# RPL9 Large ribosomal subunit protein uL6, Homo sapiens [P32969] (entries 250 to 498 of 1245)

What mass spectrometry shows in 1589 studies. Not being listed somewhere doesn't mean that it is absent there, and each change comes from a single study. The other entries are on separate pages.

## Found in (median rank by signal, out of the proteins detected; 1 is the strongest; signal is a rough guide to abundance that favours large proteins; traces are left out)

* hTERT-BJ-5ta fibroblasts; no. 220 of 2300 (1 study)
* HGEK-16 gingival keratinocytes (Homo sapiens with Aggregatibacter aphrophilus with Aggregatibacter actinomycetemcomitans); no. 270 of 3300 (1 study)
* osteosarcoma cells; no. 390 of 7100 (1 study)
* trophectoderm stem cells; no. 260 of 3000 (1 study)
* 1BR3-hTERT cells; no. 400 of 7400 (1 study)
* H4 cells; no. 330 of 5100 (1 study)
* HUVEC-CS cells; no. 360 of 5900 (1 study)
* P12-ICHIKAWA cells; no. 270 of 3300 (1 study)
* OCI-AML2 cells; no. 340 of 5200 (2 studies, 220 to 460)
* Calu-3 cells; no. 410 of 7400 (2 studies, 260 to 560)
* Huh7 cells; no. 390 of 6900 (13 studies, middle half 250 to 430)
* MKL-1 cells (Homo sapiens with Merkel cell polyomavirus); no. 300 of 3900 (1 study)
* KG-1 cells; no. 370 of 6000 (1 study)
* SiHa cells (Homo sapiens with Human papillomavirus type 16); no. 300 of 3900 (1 study)
* NUGC cells; no. 220 of 2200 (1 study)
* HCCLM3 cells; no. 360 of 5800 (1 study)
* cultured adipocytes; no. 370 of 6000 (1 study)
* SK-N-SH cells; no. 280 of 3300 (1 study)
* WaGa cells (Homo sapiens with Merkel cell polyomavirus); no. 310 of 4200 (1 study)
* N/TERT keratinocytes; no. 330 of 4700 (1 study)
* leukemic stem/progenitor cells; no. 430 of 7800 (1 study)
* NCI-H929 cells; no. 450 of 8500 (1 study)
* SH-SY5Y cells; no. 410 of 7100 (16 studies, middle half 270 to 560)
* KG-1a cells; no. 380 of 6000 (1 study)
* keratinocytes; no. 310 of 4100 (6 studies, 110 to 440)
* OE33 cells; no. 330 of 4600 (2 studies, 260 to 410)
* valve interstitial cells; no. 430 of 7600 (1 study)
* 143B cells; no. 330 of 4500 (1 study)
* coronary artery endothelial cells; no. 310 of 3900 (4 studies, 260 to 840)
* triple-negative breast cancer cells; no. 240 of 2300 (1 study)
* placenta barrier model; no. 420 of 7000 (1 study)
* pancreatic duct-like organoids; no. 360 of 5200 (2 studies, 320 to 400)
* HSB-2 cells; no. 290 of 3300 (1 study)
* GP2d cells; no. 390 of 6200 (1 study)
* Caki-1 cells; no. 240 of 2200 (3 studies, 190 to 440)
* iPSC-derived skeletal muscle cells; no. 170 of 1200 (1 study)
* LNCaP cells; no. 350 of 5000 (8 studies, middle half 270 to 460)
* SUP-T1 cells; no. 260 of 2700 (2 studies, 220 to 300)
* Ewing sarcoma cells; no. 430 of 7300 (1 study)
* T47D cells; no. 330 of 4300 (8 studies, middle half 190 to 720)
* BxPC-3 cells; no. 290 of 3300 (3 studies, 290 to 370)
* frontal lobe; no. 280 of 3000 (1 study)
* A549-ACE2 cells (Homo sapiens with Severe acute respiratory syndrome-related coronavirus); no. 380 of 5700 (1 study)
* HFFF-TERT fibroblasts; no. 420 of 6900 (2 studies, 370 to 470)
* BE(2)-C cells; no. 380 of 5400 (2 studies, 270 to 480)
* HFFF-TERT fibroblasts (Homo sapiens with Vaccinia virus); no. 430 of 6900 (2 studies, 400 to 450)
* breast cell lines; no. 250 of 2300 (1 study)
* anterior lens capsule; no. 380 of 5500 (1 study)
* colon goblet cells; no. 420 of 6800 (1 study)
* Patu-T cells; no. 270 of 2800 (1 study)
* hepatic stellate cells; no. 410 of 6400 (1 study)
* IMR-32 cells; no. 290 of 3200 (1 study)
* activated CD4+ T cells; no. 300 of 3400 (1 study)
* SIG-M5 cells; no. 400 of 5800 (1 study)
* HFE cells; no. 210 of 1700 (1 study)
* HEL92.1.7 cells; no. 400 of 5800 (1 study)
* colon organoids; no. 300 of 3300 (3 studies, 280 to 310)
* microglia; no. 440 of 7200 (1 study)
* ECRF24 cells; no. 300 of 3300 (1 study)
* KGN cells; no. 330 of 4100 (3 studies, 320 to 640)
* induced hepatocytes; no. 400 of 5900 (1 study)
* THP-1 cells; no. 350 of 4400 (19 studies, middle half 240 to 490)
* BT-20 cells; no. 410 of 6000 (2 studies, 110 to 710)
* PEO1 cells; no. 420 of 6300 (1 study)
* ML-2 cells; no. 400 of 5800 (1 study)
* EOL-1 cells; no. 400 of 5900 (1 study)
* LS174T cells; no. 360 of 4700 (2 studies, 260 to 460)
* ARPE-19 cells; no. 430 of 6600 (2 studies, 420 to 440)
* ovarian tumor; no. 450 of 7300 (3 studies, 260 to 590)
* HSMM-C3 cells; no. 340 of 4100 (1 study)
* A549-ACE2 cells (Homo sapiens with Severe acute respiratory syndrome coronavirus 2); no. 400 of 5700 (3 studies, 150 to 820)
* H9 embryonic stem cells; no. 360 of 4600 (1 study)
* H460 cells; no. 370 of 4800 (2 studies, 330 to 410)
* Caki-2 cells; no. 240 of 2100 (2 studies, 150 to 340)
* cancer-associated fibroblasts; no. 440 of 6700 (2 studies, 370 to 510)
* A549-ACE2 cells; no. 400 of 5700 (3 studies, 150 to 740)
* iPSC-derived astrocytes; no. 440 of 6800 (3 studies, 240 to 750)
* PC-3 cells; no. 410 of 5800 (10 studies, middle half 320 to 560)
* BJ fibroblasts; no. 270 of 2500 (1 study)
* NALM-6 cells; no. 490 of 8100 (1 study)
* MCF7 cells; no. 350 of 4100 (38 studies, middle half 260 to 500)
* MM.1S cells; no. 410 of 5600 (8 studies, middle half 240 to 660)
* air-liquid interface bronchial epithelial cultures (Homo sapiens with Rhinovirus C); no. 240 of 1900 (1 study)
* low-density neutrophils; no. 310 of 3200 (1 study)
* T2 cells; no. 380 of 4700 (1 study)
* PLB-985 cells; no. 420 of 5900 (1 study)
* JJN-3 cells; no. 510 of 8400 (1 study)
* monocytes (Homo sapiens with Zika virus); no. 290 of 2800 (1 study)
* SK-BR-3 cells; no. 410 of 5600 (3 studies, 240 to 620)
* SUIT-2.028 cells; no. 230 of 1700 (1 study)
* PEER cells; no. 320 of 3400 (1 study)
* head and neck squamous cell carcinoma tumor; no. 530 of 9200 (1 study)
* skin fibroblasts; no. 360 of 4100 (9 studies, middle half 270 to 460)
* bone marrow reticulocytes; no. 230 of 1700 (1 study)
* medulloblastoma tumor; no. 510 of 8300 (1 study)
* RPMI-8226 cells; no. 390 of 4900 (3 studies, 88 to 760)
* AsPC-1 cells; no. 360 of 4000 (3 studies, 300 to 500)
* 2102Ep cells; no. 320 of 3200 (1 study)
* MKN45 cells; no. 280 of 2400 (1 study)
* MUTZ-3 cells; no. 360 of 4200 (1 study)
* CD4+ CAR-T cells; no. 400 of 5100 (1 study)
* bone marrow mesenchymal stromal cells; no. 390 of 4800 (2 studies, 330 to 460)
* MRC-5 cells; no. 340 of 3500 (3 studies, 240 to 790)
* MDA-MB-231 cells; no. 360 of 4100 (40 studies, middle half 290 to 500)
* H1792 cells; no. 300 of 2900 (1 study)
* circulating osteoprogenitor cells; no. 300 of 2900 (1 study)
* PNT1A cells; no. 410 of 5300 (1 study)
* HEK293T cells (Homo sapiens with Severe acute respiratory syndrome coronavirus 2); no. 410 of 5200 (1 study)
* dermal microvascular endothelial cells; no. 470 of 6700 (2 studies, 310 to 620)
* SW48 cells; no. 330 of 3400 (1 study)
* GAMG cells; no. 480 of 7000 (2 studies, 410 to 550)
* tumor pericytes; no. 430 of 5600 (1 study)
* PL45 cells; no. 280 of 2500 (1 study)
* lymph node; no. 260 of 2000 (1 study)
* KARPAS-45 cells; no. 340 of 3400 (1 study)
* colorectal cancer organoids; no. 390 of 4600 (4 studies, 300 to 440)
* skeletal muscle myotubes; no. 340 of 3400 (2 studies, 150 to 530)
* bone marrow mesenchymal stem cells; no. 370 of 4000 (3 studies, 300 to 410)
* CHLA-266 cells; no. 300 of 2700 (1 study)
* NUGC-4 cells; no. 280 of 2300 (1 study)
* SNU-387 cells; no. 460 of 6300 (2 studies, 360 to 560)
* HaCaT cells; no. 280 of 2300 (10 studies, middle half 220 to 380)
* Kasumi-1 cells; no. 390 of 4500 (3 studies, 260 to 2000)
* iPS cells; no. 340 of 3400 (5 studies, 190 to 400)
* SKM-1 cells; no. 450 of 6000 (1 study)
* ALL-SIL cells; no. 340 of 3300 (1 study)
* ACH-3P cells; no. 300 of 2600 (1 study)
* HPDE cells; no. 300 of 2500 (1 study)
* iPSC-derived podocytes; no. 340 of 3400 (1 study)
* pancreatic ductal adenocarcinoma xenograft (Homo sapiens with Mus musculus); no. 310 of 2800 (1 study)
* diffuse intrinsic pontine glioma cells; no. 300 of 2600 (1 study)
* Caco-2 cells; no. 400 of 4500 (7 studies, 100 to 900)
* VCaP cells; no. 470 of 6300 (2 studies, 280 to 660)
* SKOV3-IP1 cells; no. 470 of 6300 (1 study)
* T cells; no. 370 of 3900 (6 studies, 250 to 920)
* UT-7 cells; no. 460 of 5900 (1 study)
* KMS-34 cells; no. 410 of 4700 (1 study)
* peripheral blood leukemia cells; no. 450 of 5600 (3 studies, 320 to 470)
* A549-hACE2 cells; no. 490 of 6700 (1 study)
* TEX cells; no. 490 of 6800 (1 study)
* meibomian gland carcinoma cells; no. 370 of 3800 (1 study)
* Huh7 cells (Homo sapiens with Zika virus); no. 260 of 1800 (1 study)
* low-grade serous ovarian cancer cells; no. 350 of 3400 (1 study)
* SUIT-2 cells; no. 290 of 2300 (2 studies, 270 to 310)
* A549-hACE2 cells (Homo sapiens with Severe acute respiratory syndrome coronavirus 2); no. 500 of 6700 (1 study)
* OECM-1 cells; no. 500 of 6700 (1 study)
* U-937 cells; no. 430 of 4900 (7 studies, 240 to 690)
* brain organoids (Homo sapiens with Oropouche virus); no. 440 of 5200 (1 study)
* LM2 cells; no. 520 of 7400 (1 study)
* A549 cells (Homo sapiens with Influenza A virus); no. 510 of 7100 (4 studies, 190 to 1300)
* gingival fibroblasts (Homo sapiens with Human alphaherpesvirus 1); no. 440 of 5200 (1 study)
* melanoma tumor; no. 320 of 2700 (1 study)
* A1847 cells; no. 410 of 4400 (1 study)
* CHP-212 cells; no. 270 of 1900 (1 study)
* HFFF2 cells (Homo sapiens with Human betaherpesvirus 5); no. 510 of 6800 (1 study)
* induced regulatory T cells; no. 360 of 3500 (1 study)
* Ishikawa cells; no. 450 of 5400 (2 studies, 250 to 650)
* colorectal adenoma; no. 450 of 5200 (2 studies, 360 to 530)
* patient-derived glioblastoma cells; no. 400 of 4100 (1 study)
* H1944 cells; no. 320 of 2700 (1 study)
* Huh7 cells (Homo sapiens with Dengue virus); no. 270 of 1800 (1 study)
* HPB-ALL cells; no. 360 of 3200 (1 study)
* pancreatic cancer cells; no. 490 of 6300 (3 studies, 370 to 650)
* MCF10A cells; no. 360 of 3400 (11 studies, middle half 260 to 420)
* C3A cells; no. 370 of 3400 (1 study)
* THP-1 macrophages; no. 400 of 4000 (10 studies, middle half 330 to 530)
* PC-3 and PC-3M cells; no. 320 of 2600 (1 study)
* A549 cells (Homo sapiens with Human adenovirus C serotype 5); no. 470 of 5600 (1 study)
* iPSC-derived cardiomyocytes; no. 360 of 3300 (7 studies, 150 to 650)
* cholangiocytes; no. 540 of 7500 (1 study)
* oral squamous cell carcinoma; no. 430 of 4600 (1 study)
* 451Lu cells; no. 400 of 4000 (1 study)
* RH36 cells; no. 410 of 4300 (1 study)
* C-28/I2 cells; no. 390 of 3800 (1 study)
* HMy2.C1R cells; no. 560 of 7700 (1 study)
* Hs 578T cells; no. 480 of 5600 (2 studies, 420 to 540)
* cardiac microtissue; no. 370 of 3300 (1 study)
* pancreatic stellate cells; no. 330 of 2600 (2 studies, 280 to 370)
* iPSC-derived midbrain dopaminergic neurons; no. 520 of 6800 (2 studies, 420 to 630)
* 786-O cells; no. 280 of 1900 (2 studies, 220 to 340)
* H441 cells; no. 560 of 7600 (3 studies, 150 to 1300)
* peripheral blood AML blasts; no. 480 of 5500 (1 study)
* Ewing sarcoma xenograft tumors (Homo sapiens with Mus musculus); no. 480 of 5600 (1 study)
* LUHMES cells; no. 440 of 4700 (2 studies, 220 to 660)
* endometrial stromal cells; no. 230 of 1300 (1 study)
* SU-DIPGXIII cells; no. 330 of 2600 (1 study)
* NCI-H1568 cells; no. 550 of 7200 (1 study)
* LOUCY cells; no. 390 of 3600 (1 study)
* U2OS cells; no. 450 of 4800 (20 studies, middle half 300 to 540)
* SNU-C5 cells (Homo sapiens with Escherichia coli); no. 620 of 9100 (1 study)
* LS1034 cells; no. 580 of 7900 (1 study)
* kidney tubular epithelial cells; no. 620 of 9200 (1 study)
* CD4+ T cells; no. 470 of 5200 (4 studies, 370 to 820)
* ERα-CALUX cells; no. 450 of 4700 (1 study)
* NB4 cells; no. 460 of 4900 (2 studies, 420 to 500)
* cortical plate; no. 330 of 2600 (1 study)
* HPAF-II cells; no. 340 of 2700 (3 studies, 180 to 360)
* CA1 region of hippocampus; no. 480 of 5300 (1 study)
* MOLT-4 cells; no. 490 of 5600 (2 studies, 270 to 710)
* RCC4 cells; no. 520 of 6300 (1 study)
* BT12 cells; no. 320 of 2400 (1 study)
* germinal vesicle oocytes; no. 510 of 6000 (1 study)
* skin dermal-epidermal junction; no. 200 of 920 (1 study)
* CD4+CCR6+ T cells; no. 470 of 5000 (1 study)
* MEL202 R625G-DEG cells; no. 590 of 7900 (1 study)
* H1975 cells; no. 370 of 3000 (1 study)
* iPSC-derived dopaminergic neurons; no. 620 of 8800 (1 study)
* pancreatic β-like cell spheroids; no. 320 of 2400 (1 study)
* colorectal tumor; no. 420 of 4000 (5 studies, 220 to 810)
* iPSC-derived cardioids; no. 450 of 4600 (1 study)
* HepAD38 cells; no. 440 of 4400 (1 study)
* embryonic stem cells; no. 570 of 7200 (5 studies, 96 to 690)
* OE19 cells; no. 380 of 3200 (1 study)
* ME-1 cells; no. 510 of 5800 (1 study)
* bone marrow; no. 420 of 3800 (2 studies, 360 to 470)
* NCI-H838 cells; no. 380 of 3100 (1 study)
* H226 cells; no. 380 of 3100 (1 study)
* MDA-MB-436 cells; no. 270 of 1600 (1 study)
* craniopharyngioma; no. 410 of 3600 (1 study)
* HEL cells; no. 500 of 5500 (1 study)
* pancreatic cancer cell lines; no. 400 of 3500 (1 study)
* MM6 cells; no. 520 of 5900 (1 study)
* THP-1 cells (Homo sapiens with Mycobacterium marinum); no. 380 of 3100 (1 study)
* pancreatic tumor epithelium; no. 380 of 3200 (1 study)
* CD8+ T cells; no. 350 of 2600 (3 studies, 230 to 520)
* cardiac organoids; no. 500 of 5200 (2 studies, 420 to 580)
* luminal progenitor cells; no. 530 of 5800 (1 study)
* cervical squamous cell carcinoma cells; no. 560 of 6300 (1 study)
* HPAC cells; no. 340 of 2400 (3 studies, 310 to 490)
* SW1990 cells; no. 590 of 7000 (1 study)
* T-ALL cells; no. 490 of 4800 (2 studies, 310 to 660)
* NCI-H23 cells; no. 520 of 5400 (2 studies, 260 to 790)
* lymphoblastoid cells; no. 430 of 3600 (2 studies, 240 to 610)
* SNU-C5 cells; no. 640 of 8000 (1 study)
* kidney organoids; no. 440 of 3800 (2 studies, 420 to 470)
* RS4;11 cells; no. 550 of 5800 (1 study)
* bone marrow leukemic blasts; no. 340 of 2200 (1 study)
* exocrine pancreas parenchyma; no. 360 of 2500 (1 study)
* peripheral blood mononuclear cells; no. 570 of 6300 (3 studies, 490 to 1400)
* LGG275 astrocytoma cells; no. 520 of 5300 (1 study)
* hepatocyte spheroids; no. 410 of 3200 (3 studies, 350 to 1000)
* MDA-MB-231-LM2 cells; no. 540 of 5600 (1 study)
* lentoid bodies; no. 680 of 8700 (1 study)
* stratum corneum; no. 430 of 3500 (1 study)
* cortical neurons; no. 340 of 2200 (1 study)
* Hs 766T cells; no. 360 of 2400 (2 studies, 340 to 380)
* Caco-2 cells (Homo sapiens with Severe acute respiratory syndrome coronavirus 2); no. 520 of 5100 (4 studies, 300 to 780)
* DKFZ-BT40 cells; no. 550 of 5600 (1 study)
* HK-2 cells; no. 500 of 4600 (2 studies, 220 to 780)